Non-kinase proteins captured by the XO44 covalent probe in human HEK293T cells compared with a no-probe control

XO44 is an alkyne-tagged probe with a kinase-binding scaffold and a reactive group that covalently modifies lysines in ATP-binding pockets. Cells were treated with the probe or with vehicle, and labelled proteins were clicked to biotin-azide and pulled down on streptavidin. This comparison covers proteins that are not protein kinases, showing what else the probe reacts with beyond its intended targets.

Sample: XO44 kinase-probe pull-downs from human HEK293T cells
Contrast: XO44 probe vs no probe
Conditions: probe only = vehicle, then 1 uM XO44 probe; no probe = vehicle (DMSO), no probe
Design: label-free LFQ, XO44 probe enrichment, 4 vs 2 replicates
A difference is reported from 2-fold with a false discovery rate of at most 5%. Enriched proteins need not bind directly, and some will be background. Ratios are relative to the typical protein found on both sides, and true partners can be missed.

Of 23 proteins tested, 15 were enriched.

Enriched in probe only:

| Gene name | Accession | Protein name | Factor | Consistent replicates | q |
| --- | --- | --- | --- | --- | --- |
| EPHX1 | P07099 | Epoxide hydrolase 1 | 9.9× | 4/4 | 0.002 |
| FABP5 | Q01469 | Fatty acid-binding protein 5 | 6.6× | 4/4 | 0.002 |

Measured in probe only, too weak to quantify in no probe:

| Gene | Accession | Description | Replicates detected |
| --- | --- | --- | --- |
| CES3 | Q6UWW8 | Carboxylesterase 3 | 4/4 |
| SDR39U1 | Q9NRG7 | Epimerase family protein SDR39U1 | 4/4 |
| MPV17 | P39210 | Mitochondrial inner membrane protein Mpv17 | 4/4 |
| PPP3CB | P16298 | Serine/threonine-protein phosphatase 2B catalytic subunit beta isoform | 4/4 |
| CLN3 | Q13286 | Battenin | 4/4 |
| TSNAX | Q99598 | Translin-associated protein X | 4/4 |
| PXMP2 | Q9NR77 | Peroxisomal membrane protein 2 | 4/4 |
| SLC25A44 | Q96H78 | Solute carrier family 25 member 44 | 4/4 |
| DAXX | Q9UER7 | Death domain-associated protein 6 | 4/4 |
| ANXA7 | P20073 | Annexin A7 | 4/4 |
| RALA | P11233 | Ras-related protein Ral-A | 4/4 |
| OSBPL6 | Q9BZF3 | Oxysterol-binding protein-related protein 6 | 4/4 |
| PAPOLG | Q9BWT3 | Poly(A) polymerase gamma | 4/4 |

Proteins recovered with the probe include the hydrolases EPHX1 and CES3, the lipid carrier FABP5, and several membrane proteins of mitochondria, peroxisomes and lysosomes (MPV17, PXMP2, SLC25A44, CLN3). These are likely off-target probe adducts or co-enriched proteins rather than kinase-like binders. Few proteins were compared, and the probe-treated replicates agree less closely with each other than the no-probe controls do.